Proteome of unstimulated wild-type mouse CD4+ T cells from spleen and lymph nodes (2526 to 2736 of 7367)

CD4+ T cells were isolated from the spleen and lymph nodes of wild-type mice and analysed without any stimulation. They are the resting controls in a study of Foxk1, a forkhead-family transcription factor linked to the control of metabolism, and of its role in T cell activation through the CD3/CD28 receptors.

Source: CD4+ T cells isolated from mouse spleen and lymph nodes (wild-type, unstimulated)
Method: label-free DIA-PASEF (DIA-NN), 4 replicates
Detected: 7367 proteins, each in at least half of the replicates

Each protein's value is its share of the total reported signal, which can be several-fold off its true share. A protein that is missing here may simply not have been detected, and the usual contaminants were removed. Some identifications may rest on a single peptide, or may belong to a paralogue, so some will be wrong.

Gene name	Protein	Abundance (ppm)
Bag6	Large proline-rich protein BAG6	70
Impa2	Inositol monophosphatase 2	70
Fam136a	Protein FAM136A	70
Rbm4b	RNA-binding protein 4B	70
Slc4a1ap	Solute carrier family 4 (anion exchanger), member 1, adaptor protein	70
RtcA	RNA 3'-terminal phosphate cyclase	70
Zc3h4	Zinc finger CCCH domain-containing protein 4	70
Zfp384	Zinc finger protein 384	70
Slain2	SLAIN motif-containing protein 2	70
Jtb	Protein JTB	70
Marcks	Myristoylated alanine-rich C-kinase substrate	69
Armc6	Armadillo repeat-containing protein 6	69
Las1l	Ribosomal biogenesis protein LAS1L	69
Lpcat3	Lysophospholipid acyltransferase 5	69
Pip4k2c	Phosphatidylinositol 5-phosphate 4-kinase type-2 gamma	69
Ndufs4	NADH dehydrogenase [ubiquinone] iron-sulfur protein 4, mitochondrial	69
Helb	DNA helicase B	69
Atp5mf	ATP synthase F(0) complex subunit f, mitochondrial	69
Serpinb6b	NK13	69
Tp53bp1	TP53-binding protein 1	69
Rbx1	E3 ubiquitin-protein ligase RBX1	69
Dctn2	Dynactin subunit 2	69
Cep57	Centrosomal protein of 57 kDa	69
Ctps1	CTP synthase 1	69
Lztfl1	Leucine zipper transcription factor-like protein 1	69
Pstpip1	Proline-serine-threonine phosphatase-interacting protein 1	69
Myef2	Myelin expression factor 2	69
Brd9	Bromodomain-containing protein 9	69
Gclc	Glutamate--cysteine ligase catalytic subunit	69
Sec23a	Protein transport protein Sec23A	69
Cers5	Ceramide synthase 5	69
Kdm2a	Lysine-specific demethylase 2A	69
Btaf1	B-TFIID TATA-box-binding protein-associated factor 1	69
Nubp2	Cytosolic Fe-S cluster assembly factor NUBP2	69
Dnajc5	DnaJ homolog subfamily C member 5	69
Champ1	Chromosome alignment-maintaining phosphoprotein 1	69
Rnf113a2	Ring finger protein 113A2	69
Q9CRC3	UPF0235 protein C15orf40 homolog	69
Nsa2	Ribosome biogenesis protein NSA2 homolog	69
Rgs3	Regulator of G-protein signaling 3	69
Pdpk1	3-phosphoinositide-dependent protein kinase 1	69
Srsf10	Serine/arginine-rich splicing factor 10	69
Polr1e	DNA-directed RNA polymerase I subunit RPA49	69
Ckap5	Cytoskeleton-associated protein 5	69
Rab32	Ras-related protein Rab-32	69
Mrps12	Small ribosomal subunit protein uS12m	69
Smarcd1	SWI/SNF-related matrix-associated actin-dependent regulator of chromatin subfamily D member 1	69
Nudt5	ADP-sugar pyrophosphatase	69
Mrps31	Small ribosomal subunit protein mS31	69
Stat4	Signal transducer and activator of transcription 4	69
Mapk15	Mitogen-activated protein kinase 15	69
Araf	Serine/threonine-protein kinase A-Raf	69
Ptpn12	Tyrosine-protein phosphatase non-receptor type 12	69
Tia1	Cytotoxic granule associated RNA binding protein TIA1	69
Gnpnat1	Glucosamine 6-phosphate N-acetyltransferase	68
Wiz	Protein Wiz	68
Card11	Caspase recruitment domain-containing protein 11	68
Pus10	tRNA pseudouridine synthase Pus10	68
Lamc1	Laminin subunit gamma-1	68
Cracdl	Capping protein-inhibiting regulator of actin-like	68
Iars2	Isoleucine--tRNA ligase, mitochondrial	68
Cars1	Cysteine--tRNA ligase, cytoplasmic	68
Q80X32	UPF0461 protein C5orf24 homolog	68
Mbd1	Methyl-CpG-binding domain protein 1	68
Nfu1	NFU1 iron-sulfur cluster scaffold homolog, mitochondrial	68
Tspo	Translocator protein	68
Sbf1	Myotubularin-related protein 5	68
Ilvbl	2-hydroxyacyl-CoA lyase 2	68
Ccdc25	Coiled-coil domain-containing protein 25	68
Lyar	Cell growth-regulating nucleolar protein	68
Arhgap17	Rho GTPase-activating protein 17	68
Abraxas2	BRISC complex subunit Abraxas 2	68
Mcm3ap	Germinal-center associated nuclear protein	68
Clp1	Polyribonucleotide 5'-hydroxyl-kinase Clp1	68
Ppp2r1b	Serine/threonine-protein phosphatase 2A 65 kDa regulatory subunit A beta isoform	68
Cwc25	Pre-mRNA-splicing factor CWC25 homolog	68
Vcpip1	Deubiquitinating protein VCPIP1	68
Ccnh	Cyclin-H	68
Tars2	Threonine--tRNA ligase, mitochondrial	68
Mecr	Enoyl-[acyl-carrier-protein] reductase, mitochondrial	68
Xpo5	Exportin-5	68
Ddx56	Probable ATP-dependent RNA helicase DDX56	68
Sec23ip	SEC23-interacting protein	67
Polr2g	DNA-directed RNA polymerase II subunit RPB7	67
Abt1	Activator of basal transcription 1	67
Ss18	Protein SSXT	67
Slk	STE20-like serine/threonine-protein kinase	67
Cript	Cysteine-rich PDZ-binding protein	67
Aamp	Angio-associated migratory protein	67
Ints6	Integrator complex subunit 6	67
Cers2	Ceramide synthase 2	67
Scaf1	Splicing factor, arginine/serine-rich 19	67
Hexa	Beta-hexosaminidase subunit alpha	67
Arpc1a	Actin-related protein 2/3 complex subunit 1A	67
Ppm1a	Protein phosphatase 1A	67
Ptgr3	Prostaglandin reductase-3	67
Gpsm3	G-protein-signaling modulator 3	67
Nat9	Alpha/beta-tubulin-N-acetyltransferase 9	67
Nceh1	Neutral cholesterol ester hydrolase 1	67
Ate1	Arginyl-tRNA--protein transferase 1	67
Cbll1	E3 ubiquitin-protein ligase Hakai	66
Ncor1	Nuclear receptor corepressor 1	66
Nol10	Nucleolar protein 10	66
Ehmt1	Histone-lysine N-methyltransferase EHMT1	66
Cyld	Ubiquitin carboxyl-terminal hydrolase CYLD	66
Cwc22	Pre-mRNA-splicing factor CWC22 homolog	66
Ppp2r5a	Serine/threonine-protein phosphatase 2A 56 kDa regulatory subunit alpha isoform	66
Gnl2	Nucleolar GTP-binding protein 2	66
Phf1	PHD finger protein 1	66
Ethe1	Persulfide dioxygenase ETHE1, mitochondrial	66
Rsf1	Remodeling and spacing factor 1	66
Nr3c1	Glucocorticoid receptor	66
Pik3c2a	Phosphatidylinositol 4-phosphate 3-kinase C2 domain-containing subunit alpha	66
Maea	E3 ubiquitin-protein transferase MAEA	66
Paxx	Protein PAXX	66
Ubr4	E3 ubiquitin-protein ligase UBR4	66
Tpd52l2	Tumor protein D54	66
Usp3	Ubiquitin carboxyl-terminal hydrolase 3	66
Uimc1	BRCA1-A complex subunit RAP80	66
Tlk1	Serine/threonine-protein kinase tousled-like 1	66
Arid4a	AT-rich interactive domain-containing protein 4A	66
Zc3h15	Zinc finger CCCH domain-containing protein 15	66
Pole3	DNA polymerase epsilon subunit 3	66
Abhd12	Lysophosphatidylserine lipase ABHD12	66
Atf7ip	Activating transcription factor 7-interacting protein 1	66
Them6	Protein THEM6	66
Atp6v1h	V-type proton ATPase subunit H	65
Btla	B- and T-lymphocyte attenuator	65
Selenot	Thioredoxin reductase-like selenoprotein T	65
Rnaseh2b	Ribonuclease H2 subunit B	65
Dbt	Lipoamide acyltransferase component of branched-chain alpha-keto acid dehydrogenase complex, mitochondrial	65
Uap1l1	UDP-N-acetylhexosamine pyrophosphorylase-like protein 1	65
Pacsin2	Protein kinase C and casein kinase substrate in neurons protein 2	65
Vma22	Vacuolar ATPase assembly protein VMA22	65
Zfp512b	Zinc finger protein 512B	65
Ech1	Delta(3,5)-Delta(2,4)-dienoyl-CoA isomerase, mitochondrial	65
Nol7	U3 small nucleolar RNA-associated protein NOL7	65
Szrd1	SUZ RNA-binding domain-containing	65
Rnf20	E3 ubiquitin-protein ligase BRE1A	65
Padi2	Protein-arginine deiminase type-2	65
Serpina1b	Alpha-1-antitrypsin 1-2	65
Appl1	DCC-interacting protein 13-alpha	65
Kpna4	Importin subunit alpha-3	65
Abcb1b	ATP-dependent translocase ABCB1	65
Zmynd8	Zinc finger, MYND-type-containing 8	65
Mov10	Putative helicase MOV-10	65
Mafg	Transcription factor MafG	65
Urod	Uroporphyrinogen decarboxylase	65
Gng2	Guanine nucleotide-binding protein G(I)/G(S)/G(O) subunit gamma-2	65
Leo1	RNA polymerase-associated protein LEO1	65
Memo1	Protein MEMO1	65
Znf800	Zinc finger protein 800	65
Rcl1	RNA 3'-terminal phosphate cyclase-like protein	65
Parp14	Protein mono-ADP-ribosyltransferase PARP14	65
Slfn8	Schlafen family member 8	65
Ppp1r9b	Neurabin-2	65
Rps19bp1	Active regulator of SIRT1	65
Fundc2	FUN14 domain-containing protein 2	65
Aimp1	Aminoacyl tRNA synthase complex-interacting multifunctional protein 1	65
Reps1	RalBP1-associated Eps domain-containing protein 1	65
Osbpl8	Oxysterol-binding protein-related protein 8	65
Yipf5	Protein YIPF5	64
Usp15	Ubiquitin carboxyl-terminal hydrolase 15	64
Foxj2	Forkhead box protein J2	64
Nsmce1	Non-structural maintenance of chromosomes element 1 homolog	64
Myo1c	Unconventional myosin-Ic	64
Rala	Ras-related protein Ral-A	64
Ubxn6	UBX domain-containing protein 6	64
Rab1a	Ras-related protein Rab-1A	64
Clcc1	Chloride channel CLIC-like protein 1	64
Uckl1	Uridine-cytidine kinase-like 1	64
Ckap4	Cytoskeleton-associated protein 4	64
Rrm1	Ribonucleoside-diphosphate reductase large subunit	64
Tmed2	Transmembrane emp24 domain-containing protein 2	64
Ppp6r3	Serine/threonine-protein phosphatase 6 regulatory subunit 3	64
Mrps15	Small ribosomal subunit protein uS15m	64
Coasy	Bifunctional coenzyme A synthase	64
Plcl2	Inactive phospholipase C-like protein 2	64
Mbd3	Methyl-CpG-binding domain protein 3	64
Ccs	Copper chaperone for superoxide dismutase	64
Lrrc8c	Volume-regulated anion channel subunit LRRC8C	64
Nadk2	NAD kinase 2, mitochondrial	64
Polr2m	DNA-directed RNA polymerase II subunit GRINL1A	64
Tinagl1	Tubulointerstitial nephritis antigen-like	64
Prkca	Protein kinase C alpha type	64
Ncoa2	Nuclear receptor coactivator 2	64
Mcu	Calcium uniporter protein, mitochondrial	64
Dnm3	Dynamin-3	64
Vat1	Synaptic vesicle membrane protein VAT-1 homolog	64
Ccdc88a	Girdin	64
Fntb	Protein farnesyltransferase subunit beta	64
Cul4a	Cullin-4A	64
Stag1	Cohesin subunit SA-1	63
Trim33	E3 ubiquitin-protein ligase TRIM33	63
Gnas	Guanine nucleotide-binding protein G(s) subunit alpha isoforms XLas	63
Cnn3	Calponin-3	63
Cbx8	Chromobox protein homolog 8	63
Pfdn1	Prefoldin subunit 1	63
Rabif	Guanine nucleotide exchange factor MSS4	63
Tnik	Traf2 and NCK-interacting protein kinase	63
Naa30	N-alpha-acetyltransferase 30	63
Ufl1	E3 UFM1-protein ligase 1	63
Sephs2	Selenide, water dikinase 2	63
Pcyt2	Ethanolamine-phosphate cytidylyltransferase	63
Mnat1	CDK-activating kinase assembly factor MAT1	63
Rbm27	RNA-binding protein 27	63
Mycbp	c-Myc-binding protein	63
Apaf1	Apoptotic protease-activating factor 1	63
Ppp1cb	Serine/threonine-protein phosphatase PP1-beta catalytic subunit	63
Mrpl50	Large ribosomal subunit protein mL50	63
Dcaf7	DDB1- and CUL4-associated factor 7	63